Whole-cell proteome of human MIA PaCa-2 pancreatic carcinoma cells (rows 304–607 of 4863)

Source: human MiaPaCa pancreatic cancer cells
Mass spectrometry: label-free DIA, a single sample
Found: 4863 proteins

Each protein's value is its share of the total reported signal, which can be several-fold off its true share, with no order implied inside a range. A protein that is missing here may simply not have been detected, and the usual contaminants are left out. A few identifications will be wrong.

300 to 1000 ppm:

| gene name | accession | protein |
| --- | --- | --- |
| ACADVL | P49748 | Very long-chain specific acyl-CoA dehydrogenase, mitochondrial |
| ACAT1 | P24752 | Acetyl-CoA acetyltransferase, mitochondrial |
| ACOT7 | O00154 | Cytosolic acyl coenzyme A thioester hydrolase |
| ACTBL2 | Q562R1 | Beta-actin-like protein 2 |
| ACTR3 | P61158 | Actin-related protein 3 |
| AHSA1 | O95433 | Activator of 90 kDa heat shock protein ATPase homolog 1 |
| AIFM1 | O95831 | Apoptosis-inducing factor 1, mitochondrial |
| AKR1B1 | P15121 | Aldo-keto reductase family 1 member B1 |
| ALDH18A1 | P54886 | Delta-1-pyrroline-5-carboxylate synthase |
| ALDH1A3 | P47895 | Retinaldehyde dehydrogenase 3 |
| ALDH6A1 | Q02252 | Methylmalonate-semialdehyde/malonate-semialdehyde dehydrogenase [acylating], mitochondrial |
| ALDH7A1 | P49419 | Alpha-aminoadipic semialdehyde dehydrogenase |
| ALYREF | Q86V81 | THO complex subunit 4 |
| ANP32A | P39687 | Acidic leucine-rich nuclear phosphoprotein 32 family member A |
| ANXA4 | P09525 | Annexin A4 |
| AP2A1 | O95782 | AP-2 complex subunit alpha-1 |
| ARPC1B | O15143 | Actin-related protein 2/3 complex subunit 1B |
| ARPC2 | O15144 | Actin-related protein 2/3 complex subunit 2 |
| ARPC4 | P59998 | Actin-related protein 2/3 complex subunit 4 |
| ATIC | P31939 | Bifunctional purine biosynthesis protein ATIC |
| ATP1A1 | P05023 | Sodium/potassium-transporting ATPase subunit alpha-1 |
| ATP2A2 | P16615 | Sarcoplasmic/endoplasmic reticulum calcium ATPase 2 |
| ATP5F1C | P36542 | ATP synthase F(1) complex subunit gamma, mitochondrial |
| ATP5PB | P24539 | ATP synthase peripheral stalk subunit b, mitochondrial |
| ATP5PO | P48047 | ATP synthase peripheral stalk subunit OSCP, mitochondrial |
| BCAP31 | P51572 | B-cell receptor-associated protein 31 |
| BLVRB | P30043 | Flavin reductase (NADPH) |
| BSG | P35613 | Basigin |
| C1QBP | Q07021 | Complement component 1 Q subcomponent-binding protein, mitochondrial |
| CACYBP | Q9HB71 | Calcyclin-binding protein |
| CAD | P27708 | Multifunctional protein CAD |
| CALU | O43852 | Calumenin |
| CAND1 | Q86VP6 | Cullin-associated NEDD8-dissociated protein 1 |
| CAPG | P40121 | Macrophage-capping protein |
| CAPN1 | P07384 | Calpain-1 catalytic subunit |
| CAPN2 | P17655 | Calpain-2 catalytic subunit |
| CAPZA1 | P52907 | F-actin-capping protein subunit alpha-1 |
| CBR1 | P16152 | Carbonyl reductase [NADPH] 1 |
| CDC37 | Q16543 | Hsp90 co-chaperone Cdc37 |
| COPA | P53621 | Coatomer subunit alpha |
| COPB1 | P53618 | Coatomer subunit beta |
| COPB2 | P35606 | Coatomer subunit beta' |
| COX4I1 | P13073 | Cytochrome c oxidase subunit 4 isoform 1, mitochondrial |
| CS | O75390 | Citrate synthase, mitochondrial |
| CSTB | P04080 | Cystatin-B |
| CTSD | P07339 | Cathepsin D |
| CTTN | Q14247 | Src substrate cortactin |
| CYB5B | O43169 | Cytochrome b5 type B |
| CYCS | P99999 | Cytochrome c |
| DBI | P07108 | Acyl-CoA-binding protein |
| DBN1 | Q16643 | Drebrin |
| DDOST | P39656 | Dolichyl-diphosphooligosaccharide--protein glycosyltransferase 48 kDa subunit |
| DDX1 | Q92499 | ATP-dependent RNA helicase DDX1 |
| DHX15 | O43143 | ATP-dependent RNA helicase DHX15 |
| DLD | P09622 | Dihydrolipoyl dehydrogenase, mitochondrial |
| DNM1L | O00429 | Dynamin-1-like protein |
| DSTN | P60981 | Destrin |
| DYNLL2 | Q96FJ2 | Dynein light chain 2, cytoplasmic |
| ECHS1 | P30084 | Enoyl-CoA hydratase, mitochondrial |
| EEF1A2 | Q05639 | Elongation factor 1-alpha 2 |
| EFTUD2 | Q15029 | 116 kDa U5 small nuclear ribonucleoprotein component |
| EHD1 | Q9H4M9 | EH domain-containing protein 1 |
| EIF2S1 | P05198 | Eukaryotic translation initiation factor 2 subunit 1 |
| EIF2S2 | P20042 | Eukaryotic translation initiation factor 2 subunit 2 |
| EIF3C | Q99613 | Eukaryotic translation initiation factor 3 subunit C |
| EIF3I | Q13347 | Eukaryotic translation initiation factor 3 subunit I |
| EIF3L | Q9Y262 | Eukaryotic translation initiation factor 3 subunit L |
| EIF4A3 | P38919 | Eukaryotic initiation factor 4A-III |
| EIF4H | Q15056 | Eukaryotic translation initiation factor 4H |
| EIF5B | O60841 | Eukaryotic translation initiation factor 5B |
| ELAVL1 | Q15717 | ELAV-like protein 1 |
| ETF1 | P62495 | Eukaryotic peptide chain release factor subunit 1 |
| ETFA | P13804 | Electron transfer flavoprotein subunit alpha, mitochondrial |
| FBL | P22087 | rRNA 2'-O-methyltransferase fibrillarin |
| FKBP3 | Q00688 | Peptidyl-prolyl cis-trans isomerase FKBP3 |
| FSCN1 | Q16658 | Fascin |
| FUBP1 | Q96AE4 | Far upstream element-binding protein 1 |
| FXR1 | P51114 | RNA-binding protein FXR1 |
| G3BP1 | Q13283 | Ras GTPase-activating protein-binding protein 1 |
| GCN1 | Q92616 | Stalled ribosome sensor GCN1 |
| GEMIN5 | Q8TEQ6 | Gem-associated protein 5 |
| GNPDA1 | P46926 | Glucosamine-6-phosphate deaminase 1 |
| GSPT1 | P15170 | Eukaryotic peptide chain release factor GTP-binding subunit ERF3A |
| GTF2I | P78347 | General transcription factor II-I |
| H2AC18 | Q6FI13 | Histone H2A type 2-A |
| HADHA | P40939 | Trifunctional enzyme subunit alpha, mitochondrial |
| HADHB | P55084 | Trifunctional enzyme subunit beta, mitochondrial |
| HARS1 | P12081 | Histidine--tRNA ligase, cytoplasmic |
| HINT1 | P49773 | Adenosine 5'-monophosphoramidase HINT1 |
| HK1 | P19367 | Hexokinase-1 |
| HMGB2 | P26583 | High mobility group protein B2 |
| HNRNPA0 | Q13151 | Heterogeneous nuclear ribonucleoprotein A0 |
| HNRNPAB | Q99729 | Heterogeneous nuclear ribonucleoprotein A/B |
| HNRNPR | O43390 | Heterogeneous nuclear ribonucleoprotein R |
| HNRNPUL2 | Q1KMD3 | Heterogeneous nuclear ribonucleoprotein U-like protein 2 |
| HPCAL1 | P37235 | Hippocalcin-like protein 1 |
| IARS2 | Q9NSE4 | Isoleucine--tRNA ligase, mitochondrial |
| IGF2BP3 | O00425 | Insulin-like growth factor 2 mRNA-binding protein 3 |
| ILF2 | Q12905 | Interleukin enhancer-binding factor 2 |
| IPO7 | O95373 | Importin-7 |
| ITGB1 | P05556 | Integrin beta-1 |
| KHDRBS1 | Q07666 | KH domain-containing, RNA-binding, signal transduction-associated protein 1 |
| KIF5B | P33176 | Kinesin-1 heavy chain |
| LARS1 | Q9P2J5 | Leucine--tRNA ligase, cytoplasmic |
| LGALS3 | P17931 | Galectin-3 |
| LIMA1 | Q9UHB6 | LIM domain and actin-binding protein 1 |
| LMAN1 | P49257 | Protein ERGIC-53 |
| LTA4H | P09960 | Leukotriene A-4 hydrolase |
| MACF1 | Q9UPN3 | Microtubule-actin cross-linking factor 1, isoforms 1/2/3/4/5 |
| MAP4 | P27816 | Microtubule-associated protein 4 |
| MAPRE1 | Q15691 | Microtubule-associated protein RP/EB family member 1 |
| MAT2A | P31153 | S-adenosylmethionine synthase isoform type-2 |
| MCM2 | P49736 | DNA replication licensing factor MCM2 |
| MCM3 | P25205 | DNA replication licensing factor MCM3 |
| MCM4 | P33991 | DNA replication licensing factor MCM4 |
| MCM5 | P33992 | DNA replication licensing factor MCM5 |
| MCM6 | Q14566 | DNA replication licensing factor MCM6 |
| MCM7 | P33993 | DNA replication licensing factor MCM7 |
| MKI67 | P46013 | Proliferation marker protein Ki-67 |
| MSH6 | P52701 | DNA mismatch repair protein Msh6 |
| MVP | Q14764 | Major vault protein |
| MYH10 | P35580 | Myosin-10 |
| MYO1C | O00159 | Unconventional myosin-Ic |
| NACA | E9PAV3 | Nascent polypeptide-associated complex subunit alpha, muscle-specific form |
| NARS1 | O43776 | Asparagine--tRNA ligase, cytoplasmic |
| NASP | P49321 | Nuclear autoantigenic sperm protein |
| NME1 | P15531 | Nucleoside diphosphate kinase A |
| NOP56 | O00567 | Nucleolar protein 56 |
| NOP58 | Q9Y2X3 | Nucleolar protein 58 |
| NUDC | Q9Y266 | Nuclear migration protein nudC |
| NUMA1 | Q14980 | Nuclear mitotic apparatus protein 1 |
| NUP93 | Q8N1F7 | Nuclear pore complex protein Nup93 |
| NUTF2 | P61970 | Nuclear transport factor 2 |
| OAT | P04181 | Ornithine aminotransferase, mitochondrial |
| OGDH | Q02218 | 2-oxoglutarate dehydrogenase complex component E1 |
| OLA1 | Q9NTK5 | Obg-like ATPase 1 |
| OVCA2 | Q8WZ82 | Esterase OVCA2 |
| PAICS | P22234 | Bifunctional phosphoribosylaminoimidazole carboxylase/phosphoribosylaminoimidazole succinocarboxamide synthetase |
| PAK2 | Q13177 | Serine/threonine-protein kinase PAK 2 |
| PDCD5 | O14737 | Programmed cell death protein 5 |
| PDCD6IP | Q8WUM4 | Programmed cell death 6-interacting protein |
| PFKL | P17858 | ATP-dependent 6-phosphofructokinase, liver type |
| PLS3 | P13797 | Plastin-3 |
| PNP | P00491 | Purine nucleoside phosphorylase |
| PPP1CA | P62136 | Serine/threonine-protein phosphatase PP1-alpha catalytic subunit |
| PPP2CB | P62714 | Serine/threonine-protein phosphatase 2A catalytic subunit beta isoform |
| PRDX3 | P30048 | Thioredoxin-dependent peroxide reductase, mitochondrial |
| PRDX5 | P30044 | Peroxiredoxin-5, mitochondrial |
| PRMT1 | Q99873 | Protein arginine N-methyltransferase 1 |
| PRPF19 | Q9UMS4 | Pre-mRNA-processing factor 19 |
| PRPS2 | P11908 | Ribose-phosphate pyrophosphokinase 2 |
| PSAP | P07602 | Prosaposin |
| PSAT1 | Q9Y617 | Phosphoserine aminotransferase |
| PSMA3 | P25788 | Proteasome subunit alpha type-3 |
| PSMA4 | P25789 | Proteasome subunit alpha type-4 |
| PSMA5 | P28066 | Proteasome subunit alpha type-5 |
| PSMA7 | O14818 | Proteasome subunit alpha type-7 |
| PSMB1 | P20618 | Proteasome subunit beta type-1 |
| PSMB5 | P28074 | Proteasome subunit beta type-5 |
| PSMC2 | P35998 | 26S proteasome regulatory subunit 7 |
| PSMC5 | P62195 | 26S proteasome regulatory subunit 8 |
| PSMC6 | P62333 | 26S proteasome regulatory subunit 10B |
| PSMD1 | Q99460 | 26S proteasome non-ATPase regulatory subunit 1 |
| PSMD11 | O00231 | 26S proteasome non-ATPase regulatory subunit 11 |
| PSMD13 | Q9UNM6 | 26S proteasome non-ATPase regulatory subunit 13 |
| PSMD3 | O43242 | 26S proteasome non-ATPase regulatory subunit 3 |
| PSMD6 | Q15008 | 26S proteasome non-ATPase regulatory subunit 6 |
| PTGES3 | Q15185 | Prostaglandin E synthase 3 |
| PYGL | P06737 | Glycogen phosphorylase, liver form |
| RAB11B | Q15907 | Ras-related protein Rab-11B |
| RAB2A | P61019 | Ras-related protein Rab-2A |
| RAB5C | P51148 | Ras-related protein Rab-5C |
| RAB7A | P51149 | Ras-related protein Rab-7a |
| RANBP2 | P49792 | E3 SUMO-protein ligase RanBP2 |
| RCN1 | Q15293 | Reticulocalbin-1 |
| RECQL | P46063 | ATP-dependent DNA helicase Q1 |
| RHOA | P61586 | Transforming protein RhoA |
| RNH1 | P13489 | Ribonuclease inhibitor |
| RPL13A | P40429 | Large ribosomal subunit protein uL13 |
| RPL14 | P50914 | Large ribosomal subunit protein eL14 |
| RPL15 | P61313 | Large ribosomal subunit protein eL15 |
| RPL19 | P84098 | Large ribosomal subunit protein eL19 |
| RPL21 | P46778 | Large ribosomal subunit protein eL21 |
| RPL22 | P35268 | Large ribosomal subunit protein eL22 |
| RPL27A | P46776 | Large ribosomal subunit protein uL15 |
| RPL28 | P46779 | Large ribosomal subunit protein eL28 |
| RPL30 | P62888 | Large ribosomal subunit protein eL30 |
| RPL31 | P62899 | Large ribosomal subunit protein eL31 |
| RPL32 | P62910 | Large ribosomal subunit protein eL32 |
| RPL35A | P18077 | Large ribosomal subunit protein eL33 |
| RPL36A | P83881 | Large ribosomal subunit protein eL42 |
| RPS10 | P46783 | Small ribosomal subunit protein eS10 |
| RPS17 | P08708 | Small ribosomal subunit protein eS17 |
| RPS23 | P62266 | Small ribosomal subunit protein uS12 |
| RPS24 | P62847 | Small ribosomal subunit protein eS24 |
| RPS25 | P62851 | Small ribosomal subunit protein eS25 |
| RPS28 | P62857 | Small ribosomal subunit protein eS28 |
| RPS7 | P62081 | Small ribosomal subunit protein eS7 |
| RSL1D1 | O76021 | Ribosomal L1 domain-containing protein 1 |
| RTN4 | Q9NQC3 | Reticulon-4 |
| SDHA | P31040 | Succinate dehydrogenase [ubiquinone] flavoprotein subunit, mitochondrial |
| SEPTIN9 | Q9UHD8 | Septin-9 |
| SERPINB6 | P35237 | Serpin B6 |
| SERPINB9 | P50453 | Serpin B9 |
| SF3A1 | Q15459 | Splicing factor 3A subunit 1 |
| SF3B2 | Q13435 | Splicing factor 3B subunit 2 |
| SHMT2 | P34897 | Serine hydroxymethyltransferase, mitochondrial |
| SLK | Q9H2G2 | STE20-like serine/threonine-protein kinase |
| SMARCA5 | O60264 | SWI/SNF-related matrix-associated actin-dependent regulator of chromatin subfamily A member 5 |
| SMS | P52788 | Spermine synthase |
| SNRNP70 | P08621 | U1 small nuclear ribonucleoprotein 70 kDa |
| SNRPA | P09012 | U1 small nuclear ribonucleoprotein A |
| SNRPB | P14678 | Small nuclear ribonucleoprotein-associated proteins B and B' |
| SNRPD1 | P62314 | Small nuclear ribonucleoprotein Sm D1 |
| SNRPD2 | P62316 | Small nuclear ribonucleoprotein Sm D2 |
| SOD2 | P04179 | Superoxide dismutase [Mn], mitochondrial |
| SRP14 | P37108 | Signal recognition particle 14 kDa protein |
| SRSF1 | Q07955 | Serine/arginine-rich splicing factor 1 |
| SRSF2 | Q01130 | Serine/arginine-rich splicing factor 2 |
| SRSF7 | Q16629 | Serine/arginine-rich splicing factor 7 |
| SSRP1 | Q08945 | FACT complex subunit SSRP1 |
| ST13 | P50502 | Hsc70-interacting protein |
| STRAP | Q9Y3F4 | Serine-threonine kinase receptor-associated protein |
| TAF15 | Q92804 | TATA-binding protein-associated factor 2N |
| TARS1 | P26639 | Threonine--tRNA ligase 1, cytoplasmic |
| TBCA | O75347 | Tubulin-specific chaperone A |
| TCOF1 | Q13428 | Treacle protein |
| TGM2 | P21980 | Protein-glutamine gamma-glutamyltransferase 2 |
| THRAP3 | Q9Y2W1 | Thyroid hormone receptor-associated protein 3 |
| TMEM63A | O94886 | Mechanosensitive cation channel TMEM63A |
| TMSB10 | P63313 | Thymosin beta-10 |
| TPM2 | P07951 | Tropomyosin beta chain |
| TPM4 | P67936 | Tropomyosin alpha-4 chain |
| TPR | P12270 | Nucleoprotein TPR |
| TPT1 | P13693 | Translationally-controlled tumor protein |
| TUBB3 | Q13509 | Tubulin beta-3 chain |
| TXNDC5 | Q8NBS9 | Thioredoxin domain-containing protein 5 |
| U2AF2 | P26368 | Splicing factor U2AF 65 kDa subunit |
| UBE2L3 | P68036 | Ubiquitin-conjugating enzyme E2 L3 |
| UBR4 | Q5T4S7 | E3 ubiquitin-protein ligase UBR4 |
| UQCRC2 | P22695 | Cytochrome b-c1 complex subunit 2, mitochondrial |
| VARS1 | P26640 | Valine--tRNA ligase |
| VDAC3 | Q9Y277 | Non-selective voltage-gated ion channel VDAC3 |
| VPS35 | Q96QK1 | Vacuolar protein sorting-associated protein 35 |
| YARS1 | P54577 | Tyrosine--tRNA ligase, cytoplasmic |
| YBX1 | P67809 | Y-box-binding protein 1 |

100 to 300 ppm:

| gene | accession | description |
| --- | --- | --- |
| ACO2 | Q99798 | Aconitate hydratase, mitochondrial |
| ACTR2 | P61160 | Actin-related protein 2 |
| ANP32B | Q92688 | Acidic leucine-rich nuclear phosphoprotein 32 family member B |
| ANXA11 | P50995 | Annexin A11 |
| ASMTL | O95671 | Probable bifunctional dTTP/UTP pyrophosphatase/methyltransferase protein |
| CAPNS1 | P04632 | Calpain small subunit 1 |
| CAVIN1 | Q6NZI2 | Caveolae-associated protein 1 |
| CHORDC1 | Q9UHD1 | Cysteine and histidine-rich domain-containing protein 1 |
| CKAP4 | Q07065 | Cytoskeleton-associated protein 4 |
| CNP | P09543 | 2',3'-cyclic-nucleotide 3'-phosphodiesterase |
| COX5A | P20674 | Cytochrome c oxidase subunit 5A, mitochondrial |
| DDT | P30046 | D-dopachrome decarboxylase |
| DOCK11 | Q5JSL3 | Dedicator of cytokinesis protein 11 |
| DST | Q03001 | Dystonin |
| EIF3E | P60228 | Eukaryotic translation initiation factor 3 subunit E |
| ETFB | P38117 | Electron transfer flavoprotein subunit beta |
| FARSB | Q9NSD9 | Phenylalanine--tRNA ligase beta subunit |
| G6PD | P11413 | Glucose-6-phosphate 1-dehydrogenase |
| GNB1 | P62873 | Guanine nucleotide-binding protein G(I)/G(S)/G(T) subunit beta-1 |
| HEATR1 | Q9H583 | HEAT repeat-containing protein 1 |
| HPRT1 | P00492 | Hypoxanthine-guanine phosphoribosyltransferase |
| HSD17B12 | Q53GQ0 | Very-long-chain 3-oxoacyl-CoA reductase |
| HYOU1 | Q9Y4L1 | Hypoxia up-regulated protein 1 |
| IDH2 | P48735 | Isocitrate dehydrogenase [NADP], mitochondrial |
| ITPR3 | Q14573 | Inositol 1,4,5-trisphosphate-gated calcium channel ITPR3 |
| LASP1 | Q14847 | LIM and SH3 domain protein 1 |
| LONP1 | P36776 | Lon protease homolog, mitochondrial |
| LUC7L2 | Q9Y383 | Putative RNA-binding protein Luc7-like 2 |
| MAPK1 | P28482 | Mitogen-activated protein kinase 1 |
| MYL9 | P24844 | Myosin regulatory light polypeptide 9 |
| NAA15 | Q9BXJ9 | N-alpha-acetyltransferase 15, NatA auxiliary subunit |
| NAP1L4 | Q99733 | Nucleosome assembly protein 1-like 4 |
| NAT10 | Q9H0A0 | RNA cytidine acetyltransferase |
| NOLC1 | Q14978 | Nucleolar and coiled-body phosphoprotein 1 |
| OPA1 | O60313 | Dynamin-like GTPase OPA1, mitochondrial |
| PDCD11 | Q14690 | Protein RRP5 homolog |
| PGD | P52209 | 6-phosphogluconate dehydrogenase, decarboxylating |
| PHGDH | O43175 | D-3-phosphoglycerate dehydrogenase |
| PSMB3 | P49720 | Proteasome subunit beta type-3 |
| PSMB7 | Q99436 | Proteasome subunit beta type-7 |
| PSMC1 | P62191 | 26S proteasome regulatory subunit 4 |
| PSMC3 | P17980 | 26S proteasome regulatory subunit 6A |
| PSME3 | P61289 | Proteasome activator complex subunit 3 |
| QARS1 | P47897 | Glutamine--tRNA ligase |
| RALY | Q9UKM9 | RNA-binding protein Raly |
| RPS21 | P63220 | Small ribosomal subunit protein eS21 |
| RPS27 | P42677 | Small ribosomal subunit protein eS27 |
| SARS1 | P49591 | Serine--tRNA ligase, cytoplasmic |
| SEPTIN2 | Q15019 | Septin-2 |
| SEPTIN7 | Q16181 | Septin-7 |
| SNRPD3 | P62318 | Small nuclear ribonucleoprotein Sm D3 |
| SRP9 | P49458 | Signal recognition particle 9 kDa protein |
| SUB1 | P53999 | Activated RNA polymerase II transcriptional coactivator p15 |
| TMPO | P42166 | Lamina-associated polypeptide 2, isoform alpha |
| TPD52L2 | O43399 | Tumor protein D54 |
| TPM3 | P06753 | Tropomyosin alpha-3 chain |
| TRA2B | P62995 | Transformer-2 protein homolog beta |
| UQCRC1 | P31930 | Cytochrome b-c1 complex subunit 1, mitochondrial |